Title: Pals1-APEX2 proximity proteome 6 h after calcium restoration versus low calcium in dog MDCK-II cells

MDCK-II dog kidney epithelial cells expressing the Crumbs-complex scaffold Pals1 fused to APEX2 and EGFP were put through a calcium switch. They were held in low calcium to disassemble junctions, and calcium was then restored to trigger junction assembly and formation of the apical domain. Proximity biotinylation was done before calcium addition and 6 h after it, and the labelled proteins were captured with streptavidin.

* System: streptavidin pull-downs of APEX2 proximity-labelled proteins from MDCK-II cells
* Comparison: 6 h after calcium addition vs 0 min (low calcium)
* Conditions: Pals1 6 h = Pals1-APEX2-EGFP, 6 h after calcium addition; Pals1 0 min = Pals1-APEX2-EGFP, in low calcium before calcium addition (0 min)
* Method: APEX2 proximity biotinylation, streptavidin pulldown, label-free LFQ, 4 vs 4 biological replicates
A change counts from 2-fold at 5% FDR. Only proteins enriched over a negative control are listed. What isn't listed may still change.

Of 2101 proteins compared, 13 were higher and 20 lower in “Pals1 6 h” than in “Pals1 0 min”.

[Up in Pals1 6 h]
* PTGS2 Cyclooxygenase-2 [Q8SPQ9] [3.7×, q=0.002]
* CD44 CD44 antigen [Q28284] [3.2×, q=0.001]
* C12H6orf132 Chromosome 12 C6orf132 homolog [J9PBJ6] [2.5×, q=0.0008]
* NRAS Uncharacterized protein [F1PHV7] [2.4×, q=0.02]
* RDX Radixin [A0A5F4DF75] [2.4×, q=0.01]
* PRKCI Protein kinase C iota type [F1PG28] [2.4×, q=0.04]
* F11R Junctional adhesion molecule 1 [F1PP71] [2.3×, q=0.03]
* MUC1 Mucin 1, cell surface associated [F1Q3G6] [2.2×, q=0.03]
* LRRFIP2 LRR binding FLII interacting protein 2 [J9NTF2] [2.2×, q=0.04]
* RRAS2 RAS related 2 [F1P9Z4] [2.2×, q=0.02]
* LOC609365 Uncharacterized protein [A0A5F4CZ17] [2.2×, q=0.006]
* ANAPC2 Anaphase-promoting complex subunit 2 [A0A5F4DE07] [2.1×, q=0.003]
* PPP1R18 Protein phosphatase 1 regulatory subunit 18 [F6UZI3] [2.1×, q=0.02]

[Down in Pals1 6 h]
* SCAF1 SR-related CTD associated factor 1 [J9NXB8] [10×, q=0.001]
* PRPF4B PRP4 pre-mRNA-processing factor 4 homolog [A0A5F4CCY3] [8.9×, q=0.002]
* ANXA11 Annexin [A0A5F4DHG6] [5.3×, q=0.002]
* RPL5 Ribosomal protein L5 [A0A5F4C1P4] [3.9×, q=0.01]
* RPS5 Ribosomal protein S5 [E2RIQ8] [3.8×, q=0.001]
* RPS10 S10_plectin domain-containing protein [E2RGQ5] [3.8×, q=0.001]
* RPS18 Small ribosomal subunit protein uS13 [Q5TJE9] [3.8×, q=0.001]
* PDCD6 Programmed cell death 6 [F1Q1H3] [3.4×, q=0.003]
* DYRK1B Dual specificity tyrosine phosphorylation regulated kinase 1B [F1PKR6] [3.1×, q=0.001]
* H4-16 Histone H4 [F2Z4N2] [2.9×, q=0.02]
* ANXA7 Annexin [E2QXD1] [2.7×, q=0.002]
* RPS20 40S ribosomal protein S20 [J9P9Z7] [2.6×, q=0.003]
* S100A8 Calcyclin [E2R5P5] [2.6×, q=0.04]
* RPSA 40S ribosomal protein SA [J9JHJ2] [2.5×, q=0.01]
* RPS3 Small ribosomal subunit protein uS3 [E2RH47] [2.4×, q=0.03]
* PEF1 Penta-EF-hand domain containing 1 [J9P0W4] [2.3×, q=0.002]
* RPL11 60S ribosomal protein L11 [A0A5F4BW72] [2.1×, q=0.002]
* ANXA5 Annexin [E2RQ14] [2.1×, q=0.009]

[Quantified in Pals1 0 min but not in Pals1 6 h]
* MED22 SURF6 domain-containing protein [A0A5F4DGH7] [4/4 replicates]
* SON Uncharacterized protein [E2RRP5] [4/4 replicates]

By 6 h Pals1 lies closer to apical membrane and polarity proteins: CD44, MUC1, radixin, atypical PKC iota and the junctional receptor JAM-A (F11R). Calcium-binding proteins (annexins A5, A7 and A11, PDCD6, PEF1, S100A8), nuclear-speckle proteins (SRRM2, SCAF1, PRPF4B) and several ribosomal proteins lose proximity. The values describe proximity to the bait, not total protein amounts.